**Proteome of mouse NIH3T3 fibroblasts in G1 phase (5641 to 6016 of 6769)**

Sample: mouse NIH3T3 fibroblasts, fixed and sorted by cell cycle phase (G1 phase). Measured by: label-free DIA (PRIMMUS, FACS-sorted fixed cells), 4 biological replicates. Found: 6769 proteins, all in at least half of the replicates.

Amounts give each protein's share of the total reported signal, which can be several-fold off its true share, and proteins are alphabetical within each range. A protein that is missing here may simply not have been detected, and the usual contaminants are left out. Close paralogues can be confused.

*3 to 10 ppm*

| gene | accession | protein name |
| --- | --- | --- |
| Abcd1 | P48410 | ATP-binding cassette sub-family D member 1 |
| Abcd4 | O89016 | Lysosomal cobalamin transporter ABCD4 |
| Abhd15 | Q5F2F2 | Protein ABHD15 |
| Actr6 | Q9D864 | Actin-related protein 6 |
| Actr8 | Q8R2S9 | Actin-related protein 8 |
| Acy1 | Q99JW2 | Aminoacylase-1 |
| Adgra2 | Q91ZV8 | Adhesion G protein-coupled receptor A2 |
| Agpat5 | Q9D1E8 | 1-acyl-sn-glycerol-3-phosphate acyltransferase epsilon |
| Akap8l | Q9R0L7 | A-kinase anchor protein 8-like |
| Alas1 | Q8VC19 | 5-aminolevulinate synthase, non-specific, mitochondrial |
| Alg14 | Q9D081 | UDP-N-acetylglucosamine transferase subunit ALG14 |
| Ammecr1l | Q8JZZ6 | AMMECR1-like protein |
| Ank2 | Q8C8R3 | Ankyrin-2 |
| Ap4e1 | Q80V94 | AP-4 complex subunit epsilon-1 |
| Ap4s1 | Q9WVL1 | AP-4 complex subunit sigma-1 |
| Apba3 | O88888 | Amyloid-beta A4 precursor protein-binding family A member 3 |
| Aph1a | Q8BVF7 | Gamma-secretase subunit APH-1A |
| Arap2 | Q8BZ05 | Arf-GAP with Rho-GAP domain, ANK repeat and PH domain-containing protein 2 |
| Arhgap10 | Q6Y5D8 | Rho GTPase-activating protein 10 |
| Arhgap12 | Q8C0D4 | Rho GTPase-activating protein 12 |
| Arhgap24 | Q8C4V1 | Rho GTPase-activating protein 24 |
| Arhgef5 | E9Q7D5 | Rho guanine nucleotide exchange factor 5 |
| Arid4a | F8VPQ2 | AT-rich interactive domain-containing protein 4A |
| Arl6 | O88848 | ADP-ribosylation factor-like protein 6 |
| Armcx3 | Q8BHS6 | Armadillo repeat-containing X-linked protein 3 |
| Armh3 | Q6PD19 | Armadillo-like helical domain-containing protein 3 |
| Arxes1/Arxes2 | C0HK79 | Adipocyte-related X-chromosome expressed sequence 1 |
| Asb3 | Q9WV72 | Ankyrin repeat and SOCS box protein 3 |
| Atp11c | Q9QZW0 | Phospholipid-transporting ATPase 11C |
| Axin1 | O35625 | Axin-1 |
| B4galt7 | Q8R087 | Beta-1,4-galactosyltransferase 7 |
| Bcl2 | P10417 | Apoptosis regulator Bcl-2 |
| Bcl9 | Q9D219 | B-cell CLL/lymphoma 9 protein |
| Borcs7 | Q9CRC6 | BLOC-1-related complex subunit 7 |
| C2cd5 | Q7TPS5 | C2 domain-containing protein 5 |
| Caap1 | Q8VDY9 | Caspase activity and apoptosis inhibitor 1 |
| Camlg | P49070 | Guided entry of tail-anchored proteins factor CAMLG |
| Camsap1 | A2AHC3 | Calmodulin-regulated spectrin-associated protein 1 |
| Capn7 | Q9R1S8 | Calpain-7 |
| Casp2 | P29594 | Caspase-2 |
| Cbx6 | Q9DBY5 | Chromobox protein homolog 6 |
| Ccdc117 | Q6PB51 | Coiled-coil domain-containing protein 117 |
| Ccdc59 | Q8R2N0 | Thyroid transcription factor 1-associated protein 26 |
| Ccdc61 | Q3UJV1 | Centrosomal protein CCDC61 |
| Ccny | Q8BGU5 | Cyclin-Y |
| Cd248 | Q91V98 | Endosialin |
| Cd99l2 | Q8BIF0 | CD99 antigen-like protein 2 |
| Cdc45 | Q9Z1X9 | Cell division control protein 45 homolog |
| Cenpt | Q3TJM4 | Centromere protein T |
| Chd5 | A2A8L1 | Chromodomain-helicase-DNA-binding protein 5 |
| Chek2 | Q9Z265 | Serine/threonine-protein kinase Chk2 |
| Chka | O54804 | Choline kinase alpha |
| Chpf | Q6IQX7 | Chondroitin sulfate synthase 2 |
| Chsy1 | Q6ZQ11 | Chondroitin sulfate synthase 1 |
| Chtf8 | P0CG15 | Chromosome transmission fidelity protein 8 homolog |
| Cir1 | Q9DA19 | Corepressor interacting with RBPJ 1 |
| Cisd3 | B1AR13 | CDGSH iron-sulfur domain-containing protein 3, mitochondrial |
| Clasrp | Q8CFC7 | CLK4-associating serine/arginine rich protein |
| Cln5 | Q3UMW8 | Bis(monoacylglycero)phosphate synthase CLN5 |
| Cluap1 | Q8R3P7 | Clusterin-associated protein 1 |
| Cnnm4 | Q69ZF7 | Metal transporter CNNM4 |
| Cntf | P51642 | Ciliary neurotrophic factor |
| Coprs | Q9CQ13 | Coordinator of PRMT5 and differentiation stimulator |
| Coq3 | Q8BMS4 | Ubiquinone biosynthesis O-methyltransferase, mitochondrial |
| Coq4 | Q8BGB8 | Ubiquinone biosynthesis protein COQ4 homolog, mitochondrial |
| Cpeb4 | Q7TN98 | Cytoplasmic polyadenylation element-binding protein 4 |
| Cry1 | P97784 | Cryptochrome-1 |
| Csgalnact2 | Q8C1F4 | Chondroitin sulfate N-acetylgalactosaminyltransferase 2 |
| Csnk1g3 | Q8C4X2 | Casein kinase I isoform gamma-3 |
| Ctdnep1 | Q3TP92 | CTD nuclear envelope phosphatase 1 |
| Ctif | Q6PEE2 | CBP80/20-dependent translation initiation factor |
| Cuedc1 | Q8R3V6 | CUE domain-containing protein 1 |
| Cxxc1 | Q9CWW7 | CXXC-type zinc finger protein 1 |
| Cyp39a1 | Q9JKJ9 | 24-hydroxycholesterol 7-alpha-hydroxylase |
| Cyth3 | O08967 | Cytohesin-3 |
| Dctn6 | Q9WUB4 | Dynactin subunit 6 |
| Ddx59 | Q9DBN9 | Probable ATP-dependent RNA helicase DDX59 |
| Dennd1a | Q8K382 | DENN domain-containing protein 1A |
| Dennd4b | Q3U1Y4 | DENN domain-containing protein 4B |
| Dhrsx | Q8VBZ0 | Polyprenol dehydrogenase |
| Dipk2a | Q3USZ8 | Divergent protein kinase domain 2A |
| Dlg5 | E9Q9R9 | Disks large homolog 5 |
| Dmxl1 | Q6PNC0 | DmX-like protein 1 |
| Dnaaf2 | Q8BPI1 | Protein kintoun |
| Dnajb14 | Q149L6 | DnaJ homolog subfamily B member 14 |
| Dock9 | Q8BIK4 | Dedicator of cytokinesis protein 9 |
| Dpy19l3 | Q71B07 | Protein C-mannosyl-transferase DPY19L3 |
| Dtnbp1 | Q91WZ8 | Dysbindin |
| Dtx3l | Q3UIR3 | E3 ubiquitin-protein ligase DTX3L |
| Dxo | O70348 | Decapping and exoribonuclease protein |
| Eef2k | O08796 | Eukaryotic elongation factor 2 kinase |
| Efemp2 | Q9WVJ9 | EGF-containing fibulin-like extracellular matrix protein 2 |
| Eif2ak4 | Q9QZ05 | eIF-2-alpha kinase GCN2 |
| Eif4ebp1 | Q60876 | Eukaryotic translation initiation factor 4E-binding protein 1 |
| Enpp3 | Q6DYE8 | Ectonucleotide pyrophosphatase/phosphodiesterase family member 3 |
| Epc1 | Q8C9X6 | Enhancer of polycomb homolog 1 |
| Epc2 | Q8C0I4 | Enhancer of polycomb homolog 2 |
| Epdr1 | Q99M71 | Mammalian ependymin-related protein 1 |
| Ephb2 | P54763 | Ephrin type-B receptor 2 |
| Espl1 | P60330 | Separin |
| Fadd | Q61160 | FAS-associated death domain protein |
| Fam222b | Q6P539 | Protein FAM222B |
| Fam234a | Q8C0Z1 | Protein FAM234A |
| Fam3a | Q9D8T0 | Protein FAM3A |
| Fam83d | Q9D7I8 | Protein FAM83D |
| Fam83h | Q148V8 | Protein FAM83H |
| Fam89b | Q9QUI1 | Leucine repeat adapter protein 25 |
| Fanca | Q9JL70 | Fanconi anemia group A protein homolog |
| Farp2 | Q91VS8 | FERM, ARHGEF and pleckstrin domain-containing protein 2 |
| Fbn1 | Q61554 | Fibrillin-1 |
| Fitm2 | P59266 | Acyl-coenzyme A diphosphatase FITM2 |
| Fkbpl | O35450 | FK506-binding protein-like |
| Flrt2 | Q8BLU0 | Leucine-rich repeat transmembrane protein FLRT2 |
| Fmn1 | Q05860 | Formin-1 |
| Foxp4 | Q9DBY0 | Forkhead box protein P4 |
| Fuca1 | Q99LJ1 | Tissue alpha-L-fucosidase |
| Fv4 | P11370 | Retrovirus-related Env polyprotein from Fv-4 locus |
| Fzr1 | Q9R1K5 | Fizzy-related protein homolog |
| Gab1 | Q9QYY0 | GRB2-associated-binding protein 1 |
| Galnt10 | Q6P9S7 | Polypeptide N-acetylgalactosaminyltransferase 10 |
| Gan | Q8CA72 | Gigaxonin |
| Gas7 | Q60780 | Growth arrest-specific protein 7 |
| Gli3 | Q61602 | Transcriptional activator GLI3 |
| Gpat2 | Q14DK4 | Glycerol-3-phosphate acyltransferase 2, mitochondrial |
| Gpatch1 | Q9DBM1 | G patch domain-containing protein 1 |
| Gpc6 | Q9R087 | Glypican-6 |
| Gpcpd1 | Q8C0L9 | Glycerophosphocholine phosphodiesterase GPCPD1 |
| Gpr176 | Q80WT4 | G-protein coupled receptor 176 |
| Gpr89 | Q8BS95 | Golgi pH regulator |
| Gpsm2 | Q8VDU0 | G-protein-signaling modulator 2 |
| Gpx1 | P11352 | Glutathione peroxidase 1 |
| Gstt1 | Q64471 | Glutathione S-transferase theta-1 |
| Gusb | P12265 | Beta-glucuronidase |
| Hdac5 | Q9Z2V6 | Histone deacetylase 5 |
| Hdac8 | Q8VH37 | Histone deacetylase 8 |
| Hmces | Q8R1M0 | Abasic site processing protein HMCES |
| Hmmr | Q00547 | Hyaluronan mediated motility receptor |
| Homer1 | Q9Z2Y3 | Homer protein homolog 1 |
| Hook2 | Q7TMK6 | Protein Hook homolog 2 |
| Hps3 | Q91VB4 | BLOC-2 complex member HPS3 |
| Hps5 | P59438 | BLOC-2 complex member HPS5 |
| Ift172 | Q6VH22 | Intraflagellar transport protein 172 homolog |
| Ift46 | Q9DB07 | Intraflagellar transport protein 46 homolog |
| Ift74 | Q8BKE9 | Intraflagellar transport protein 74 homolog |
| Igsf3 | Q6ZQA6 | Immunoglobulin superfamily member 3 |
| Incenp | Q9WU62 | Inner centromere protein |
| Ing5 | Q9D8Y8 | Inhibitor of growth protein 5 |
| Ints15 | Q8BGA7 | Integrator complex subunit 15 |
| Ireb2 | Q811J3 | Iron-responsive element-binding protein 2 |
| Irf5 | P56477 | Interferon regulatory factor 5 |
| Itfg1 | Q99KW9 | T-cell immunomodulatory protein |
| Itprid2 | Q922B9 | Protein ITPRID2 |
| Kansl1 | Q80TG1 | KAT8 regulatory NSL complex subunit 1 |
| Kansl3 | A2RSY1 | KAT8 regulatory NSL complex subunit 3 |
| Kbtbd4 | Q8R179 | Kelch repeat and BTB domain-containing protein 4 |
| Kctd20 | Q8CDD8 | BTB/POZ domain-containing protein KCTD20 |
| Kdm1b | Q8CIG3 | Lysine-specific histone demethylase 1B |
| Kdm2b | Q6P1G2 | Lysine-specific demethylase 2B |
| Kdm4c | Q8VCD7 | Lysine-specific demethylase 4C |
| Kdm6a | O70546 | Lysine-specific demethylase 6A |
| Khdc4 | Q3TCX3 | KH homology domain-containing protein 4 |
| Kif7 | B7ZNG0 | Kinesin-like protein KIF7 |
| Klhl11 | Q8CE33 | Kelch-like protein 11 |
| Klhl25 | Q8R2P1 | Kelch-like protein 25 |
| Kmt2a | P55200 | Histone-lysine N-methyltransferase 2A |
| Ldb3 | Q9JKS4 | LIM domain-binding protein 3 |
| Ldlrap1 | Q8C142 | Low density lipoprotein receptor adapter protein 1 |
| Lipe | P54310 | Hormone-sensitive lipase |
| Llgl2 | Q3TJ91 | LLGL scribble cell polarity complex component 2 |
| Lpcat4 | Q6NVG1 | Lysophospholipid acyltransferase LPCAT4 |
| Lrig1 | P70193 | Leucine-rich repeats and immunoglobulin-like domains protein 1 |
| Lrrc58 | Q3UGP9 | Leucine-rich repeat-containing protein 58 |
| Lrsam1 | Q80ZI6 | E3 ubiquitin-protein ligase LRSAM1 |
| M1ap | Q9Z0E1 | Meiosis 1 arrest protein |
| Madd | Q80U28 | MAP kinase-activating death domain protein |
| Mafk | Q61827 | Transcription factor MafK |
| Malt1 | Q2TBA3 | Mucosa-associated lymphoid tissue lymphoma translocation protein 1 homolog |
| Man2a2 | Q8BRK9 | Alpha-mannosidase 2x |
| Map4k3 | Q99JP0 | Mitogen-activated protein kinase kinase kinase kinase 3 |
| Mapkapk3 | Q3UMW7 | MAP kinase-activated protein kinase 3 |
| Mbtd1 | Q6P5G3 | MBT domain-containing protein 1 |
| Mcrip2 | Q9CQB2 | MAPK regulated corepressor interacting protein 2 |
| Mcrs1 | Q99L90 | Microspherule protein 1 |
| Med12 | A2AGH6 | Mediator of RNA polymerase II transcription subunit 12 |
| Med19 | Q8C1S0 | Mediator of RNA polymerase II transcription subunit 19 |
| Med21 | Q9CQ39 | Mediator of RNA polymerase II transcription subunit 21 |
| Med31 | Q9CXU1 | Mediator of RNA polymerase II transcription subunit 31 |
| Med9 | Q8VCS6 | Mediator of RNA polymerase II transcription subunit 9 |
| Mef2a | Q60929 | Myocyte-specific enhancer factor 2A |
| Metap1d | Q9CPW9 | Methionine aminopeptidase 1D, mitochondrial |
| Mettl15 | Q9DCL4 | 12S rRNA N(4)-cytidine methyltransferase METTL15 |
| Mettl26 | Q9DCS2 | Methyltransferase-like 26 |
| Mettl6 | Q8BVH9 | tRNA N(3)-cytidine methyltransferase METTL6 |
| Mgp | P19788 | Matrix Gla protein |
| Mib1 | Q80SY4 | E3 ubiquitin-protein ligase MIB1 |
| Mier1 | Q5UAK0 | Mesoderm induction early response protein 1 |
| Mis18bp1 | Q80WQ8 | Mis18-binding protein 1 |
| Mlst8 | Q9DCJ1 | Target of rapamycin complex subunit LST8 |
| Mmaa | Q8C7H1 | Methylmalonic aciduria type A homolog, mitochondrial |
| MNCb-2990 | Q9JJ93 | Uncharacterized protein C14orf119 homolog |
| Mpg | Q04841 | DNA-3-methyladenine glycosylase |
| Mpv17 | P19258 | Mitochondrial inner membrane protein Mpv17 |
| Mrps18c | Q8R2L5 | Small ribosomal subunit protein bS18m |
| Msl2 | Q69ZF8 | E3 ubiquitin-protein ligase MSL2 |
| Msln | Q61468 | Mesothelin |
| Mtmr1 | Q9Z2C4 | Phosphatidylinositol-3-phosphate phosphatase MTMR1 |
| Mtmr14 | Q8VEL2 | Phosphatidylinositol-3,5-bisphosphate 3-phosphatase MTMR14 |
| Mtnap1 | Q6PIX9 | Mitochondrial nucleoid-associated protein 1 |
| Mtrr | Q8C1A3 | Methionine synthase reductase |
| Mustn1 | Q99JI1 | Musculoskeletal embryonic nuclear protein 1 |
| N4bp2l2 | Q8JZS6 | NEDD4-binding protein 2-like 2 |
| Ncf1 | Q09014 | Neutrophil cytosol factor 1 |
| Ndfip1 | Q8R0W6 | NEDD4 family-interacting protein 1 |
| Ndufa7 | Q9Z1P6 | NADH dehydrogenase [ubiquinone] 1 alpha subcomplex subunit 7 |
| Nek3 | Q9R0A5 | Serine/threonine-protein kinase Nek3 |
| Nf2 | P46662 | Merlin |
| Nfia | Q02780 | Nuclear factor 1 A-type |
| Nhsl3 | A2A7S8 | NHS-like protein 3 |
| Nktr | P30415 | NK-tumor recognition protein |
| Nr2f1 | Q60632 | COUP transcription factor 1 |
| Nsl1 | Q8K305 | Kinetochore-associated protein NSL1 homolog |
| Odc1 | P00860 | Ornithine decarboxylase |
| Osbpl5 | Q9ER64 | Oxysterol-binding protein-related protein 5 |
| Oscp1 | Q8BHW2 | Protein OSCP1 |
| Paip2b | Q91W45 | Polyadenylate-binding protein-interacting protein 2B |
| Palm3 | A2TJV2 | Paralemmin-3 |
| Pan2 | Q8BGF7 | PAN2-PAN3 deadenylation complex catalytic subunit Pan2 |
| Pank1 | Q8K4K6 | Pantothenate kinase 1 |
| Paox | Q8C0L6 | Peroxisomal N(1)-acetyl-spermine/spermidine oxidase |
| Parp2 | O88554 | Poly [ADP-ribose] polymerase 2 |
| Pcbp4 | P57724 | Poly(rC)-binding protein 4 |
| Pdcd2l | Q8C5N5 | Programmed cell death protein 2-like |
| Pdss1 | Q33DR2 | All trans-polyprenyl-diphosphate synthase PDSS1 |
| Peg3 | Q3URU2 | Paternally-expressed gene 3 protein |
| Pet100 | P0DJE0 | Protein PET100 homolog, mitochondrial |
| Pex1 | Q5BL07 | Peroxisomal ATPase PEX1 |
| Pex10 | B1AUE5 | Peroxisome biogenesis factor 10 |
| Pex16 | Q91XC9 | Peroxisomal membrane protein PEX16 |
| Pgghg | Q8BP56 | Protein-glucosylgalactosylhydroxylysine glucosidase |
| Phc3 | Q8CHP6 | Polyhomeotic-like protein 3 |
| Phf12 | Q5SPL2 | PHD finger protein 12 |
| Phlda3 | Q9WV95 | Pleckstrin homology-like domain family A member 3 |
| Pias2 | Q8C5D8 | E3 SUMO-protein ligase PIAS2 |
| Pik3r2 | O08908 | Phosphatidylinositol 3-kinase regulatory subunit beta |
| Pip4k2a | O70172 | Phosphatidylinositol 5-phosphate 4-kinase type-2 alpha |
| Pithd1 | Q8BWR2 | PITH domain-containing protein 1 |
| Pja2 | Q80U04 | E3 ubiquitin-protein ligase Praja-2 |
| Pkp4 | Q68FH0 | Plakophilin-4 |
| Pla2g15 | Q8VEB4 | Lysosomal phospholipase A and acyltransferase |
| Plcb1 | Q9Z1B3 | 1-phosphatidylinositol 4,5-bisphosphate phosphodiesterase beta-1 |
| Polg | P54099 | DNA polymerase subunit gamma-1 |
| Ppfia2 | Q8BSS9 | Liprin-alpha-2 |
| Ppfia3 | P60469 | Liprin-alpha-3 |
| Prdm10 | Q3UTQ7 | PR domain zinc finger protein 10 |
| Prelid1 | Q8R107 | PRELI domain-containing protein 1, mitochondrial |
| Prkd1 | Q62101 | Serine/threonine-protein kinase D1 |
| Prnp | P04925 | Major prion protein |
| Prorp | Q8JZY4 | Mitochondrial ribonuclease P catalytic subunit |
| Proser1 | Q5PRE5 | Proline and serine-rich protein 1 |
| Ptpn6 | P29351 | Tyrosine-protein phosphatase non-receptor type 6 |
| Ptprk | P35822 | Receptor-type tyrosine-protein phosphatase kappa |
| Q3TEI4 | Q3TEI4 | Uncharacterized protein C15orf39 homolog |
| Q80WR5 | Q80WR5 | UPF0688 protein C1orf174 homolog |
| Q8R3Y5 | Q8R3Y5 | Uncharacterized protein C19orf47 homolog |
| Rab37 | Q9JKM7 | Ras-related protein Rab-37 |
| Rab7b | Q8VEA8 | Ras-related protein Rab-7b |
| Rap1gap2 | Q5SVL6 | Rap1 GTPase-activating protein 2 |
| Rbfa | Q6P3B9 | Putative ribosome-binding factor A, mitochondrial |
| Rbl2 | Q64700 | Retinoblastoma-like protein 2 |
| Rcor3 | Q6PGA0 | REST corepressor 3 |
| Retreg2 | Q6NS82 | Reticulophagy regulator 2 |
| Rilpl2 | Q99LE1 | RILP-like protein 2 |
| Rlig1 | Q8BHN7 | RNA ligase 1 |
| Rnf123 | Q5XPI3 | E3 ubiquitin-protein ligase RNF123 |
| Rreb1 | Q3UH06 | Ras-responsive element-binding protein 1 |
| Rufy2 | Q8R4C2 | RUN and FYVE domain-containing protein 2 |
| Scamp1 | Q8K021 | Secretory carrier-associated membrane protein 1 |
| Scrn3 | Q3TMH2 | Secernin-3 |
| Scyl3 | Q9DBQ7 | Protein-associating with the carboxyl-terminal domain of ezrin |
| Sdhc | Q9CZB0 | Succinate dehydrogenase cytochrome b560 subunit, mitochondrial |
| Secisbp2 | Q3U1C4 | Selenocysteine insertion sequence-binding protein 2 |
| Secisbp2l | Q6A098 | Selenocysteine insertion sequence-binding protein 2-like |
| Senp6 | Q6P7W0 | Sentrin-specific protease 6 |
| Setx | A2AKX3 | Probable helicase senataxin |
| Sfxn2 | Q925N2 | Sideroflexin-2 |
| Sgk3 | Q9ERE3 | Serine/threonine-protein kinase Sgk3 |
| Sgsm3 | Q8VCZ6 | Small G protein signaling modulator 3 |
| Slc25a51 | Q5HZI9 | Mitochondrial nicotinamide adenine dinucleotide transporter SLC25A51 |
| Slc30a9 | Q5IRJ6 | Proton-coupled zinc antiporter SLC30A9, mitochondrial |
| Slc35b4 | Q8CIA5 | Nucleotide sugar transporter SLC35B4 |
| Slc35e1 | Q8CD26 | Solute carrier family 35 member E1 |
| Slc39a14 | Q75N73 | Metal cation symporter ZIP14 |
| Slc44a1 | Q6X893 | Choline transporter-like protein 1 |
| Slc6a9 | P28571 | Sodium- and chloride-dependent glycine transporter 1 |
| Slc9a1 | Q61165 | Sodium/hydrogen exchanger 1 |
| Slx4ip | Q9D7Y9 | Protein SLX4IP |
| Smad3 | Q8BUN5 | Mothers against decapentaplegic homolog 3 |
| Smad5 | P97454 | Mothers against decapentaplegic homolog 5 |
| Smarcal1 | Q8BJL0 | SWI/SNF-related matrix-associated actin-dependent regulator of chromatin subfamily A-like protein 1 |
| Sowahc | Q8C0J6 | Ankyrin repeat domain-containing protein SOWAHC |
| Sp1 | O89090 | Transcription factor Sp1 |
| Sp3 | O70494 | Transcription factor Sp3 |
| Spry2 | Q9QXV8 | Protein sprouty homolog 2 |
| Spryd7 | Q3TFQ1 | SPRY domain-containing protein 7 |
| Srebf2 | Q3U1N2 | Sterol regulatory element-binding protein 2 |
| Ssc5d | Q8BV57 | Soluble scavenger receptor cysteine-rich domain-containing protein SSC5D |
| Ssna1 | Q9JJ94 | Microtubule nucleation factor SSNA1 |
| St7 | Q99M96 | Suppressor of tumorigenicity 7 protein |
| Stat5a | P42230 | Signal transducer and activator of transcription 5A |
| Strada | Q3UUJ4 | STE20-related kinase adapter protein alpha |
| Sugp2 | Q8CH09 | SURP and G-patch domain-containing protein 2 |
| Syce1 | Q9D495 | Synaptonemal complex central element protein 1 |
| Szrd1 | Q6NXN1 | SUZ RNA-binding domain-containing |
| Szt2 | A2A9C3 | KICSTOR complex protein SZT2 |
| Taf1 | Q80UV9 | Transcription initiation factor TFIID subunit 1 |
| Taok2 | Q6ZQ29 | Serine/threonine-protein kinase TAO2 |
| Tap2 | P36371 | Antigen peptide transporter 2 |
| Tbc1d24 | Q3UUG6 | TBC1 domain family member 24 |
| Tbc1d7 | Q9D0K0 | TBC1 domain family member 7 |
| Tbx3 | P70324 | T-box transcription factor TBX3 |
| Tcf4 | Q60722 | Transcription factor 4 |
| Tgs1 | Q923W1 | Trimethylguanosine synthase |
| Tle5 | P63002 | TLE family member 5 |
| Tmem160 | Q9D938 | Transmembrane protein 160 |
| Tmem175 | Q9CXY1 | Endosomal/lysosomal proton channel TMEM175 |
| Tmem63b | Q3TWI9 | Mechanosensitive cation channel TMEM63B |
| Tnfrsf10b | Q9QZM4 | Tumor necrosis factor receptor superfamily member 10B |
| Tomm7 | Q9D173 | Mitochondrial import receptor subunit TOM7 homolog |
| Tonsl | Q6NZL6 | Tonsoku-like protein |
| Top3a | O70157 | DNA topoisomerase 3-alpha |
| Tor3a | Q9ER38 | Torsin-3A |
| Tp53rkb | Q99PW4 | EKC/KEOPS complex subunit Tp53rkb |
| Tpgs1 | Q99MS8 | Tubulin polyglutamylase complex subunit 1 |
| Tprg1l | Q9DBS2 | Tumor protein p63-regulated gene 1-like protein |
| Tpst2 | O88856 | Protein-tyrosine sulfotransferase 2 |
| Traf7 | Q922B6 | E3 ubiquitin-protein ligase TRAF7 |
| Trex1 | Q91XB0 | Three-prime repair exonuclease 1 |
| Trim26 | Q99PN3 | Tripartite motif-containing protein 26 |
| Trim44 | Q9QXA7 | Tripartite motif-containing protein 44 |
| Trpc4ap | Q9JLV2 | Short transient receptor potential channel 4-associated protein |
| Trub2 | Q91WG3 | Pseudouridylate synthase TRUB2, mitochondrial |
| Tsc22d1 | P62500 | TSC22 domain family protein 1 |
| Ttk | P35761 | Dual specificity protein kinase TTK |
| Ttl | P38585 | Tubulin--tyrosine ligase |
| Twnk | Q8CIW5 | Twinkle mtDNA helicase |
| Txnip | Q8BG60 | Thioredoxin-interacting protein |
| Txnrd3 | Q99MD6 | Thioredoxin reductase 3 |
| Uck1 | P52623 | Uridine-cytidine kinase 1 |
| Ulk1 | O70405 | Serine/threonine-protein kinase ULK1 |
| Uqcc1 | Q9CWU6 | Ubiquinol-cytochrome c reductase complex assembly factor 1 |
| Uqcc3 | Q8K2T4 | Ubiquinol-cytochrome-c reductase complex assembly factor 3 |
| Usp1 | Q8BJQ2 | Ubiquitin carboxyl-terminal hydrolase 1 |
| Usp11 | Q99K46 | Ubiquitin carboxyl-terminal hydrolase 11 |
| Usp28 | Q5I043 | Ubiquitin carboxyl-terminal hydrolase 28 |
| Usp38 | Q8BW70 | Ubiquitin carboxyl-terminal hydrolase 38 |
| Vgll4 | Q80V24 | Transcription cofactor vestigial-like protein 4 |
| Vhl | P40338 | von Hippel-Lindau disease tumor suppressor |
| Vma12 | Q5SYH2 | Vacuolar ATPase assembly protein VMA12 |
| Vps8 | Q0P5W1 | Vacuolar protein sorting-associated protein 8 homolog |
| Wdfy2 | Q8BUB4 | WD repeat and FYVE domain-containing protein 2 |
| Wdr76 | A6PWY4 | WD repeat-containing protein 76 |
| Wdtc1 | Q80ZK9 | WD and tetratricopeptide repeats protein 1 |
| Zbp1 | Q9QY24 | Z-DNA-binding protein 1 |
| Zbtb11 | G5E8B9 | Zinc finger and BTB domain-containing protein 11 |
| Zc3h8 | Q9JJ48 | Zinc finger CCCH domain-containing protein 8 |
| Zcchc17 | Q9ESX4 | Zinc finger CCHC domain-containing protein 17 |
| Zcchc9 | Q8R1J3 | Zinc finger CCHC domain-containing protein 9 |
| Zer1 | Q80ZJ6 | Protein zer-1 homolog |
| Zfp57 | Q8C6P8 | Zinc finger protein 57 |
| Zfx | P17012 | Zinc finger X-chromosomal protein |
| Zhx3 | Q8C0Q2 | Zinc fingers and homeoboxes protein 3 |
| Zmiz1 | Q6P1E1 | Zinc finger MIZ domain-containing protein 1 |
| Znf219 | Q6IQX8 | Zinc finger protein 219 |
| Znf511 | Q6P0X2 | Zinc finger protein 511 |
| Znf800 | Q0VEE6 | Zinc finger protein 800 |
| Zscan21 | Q07231 | Zinc finger and SCAN domain-containing protein 21 |